VIT_14s0060g02310 (Large ribosomal subunit protein eL22), Vitis vinifera

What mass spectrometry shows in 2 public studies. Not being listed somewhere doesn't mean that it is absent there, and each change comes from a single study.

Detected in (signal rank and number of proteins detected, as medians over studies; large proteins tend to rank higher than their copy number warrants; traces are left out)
* leaf petiole (Vitis vinifera with Grapevine red blotch virus) | rank 630 of 4000 (1 study)
* leaf petiole | rank 680 of 3900 (1 study)
* young leaf (Vitis vinifera with Grapevine red blotch virus) | rank 820 of 2400 (1 study)
* young leaf | rank 840 of 2400 (1 study)
* berry skin | rank 560 of 940 (1 study)
* leaf (Vitis vinifera with Grapevine red blotch virus) | rank 1800 of 3000 (1 study)
* leaf | rank 1800 of 2900 (1 study)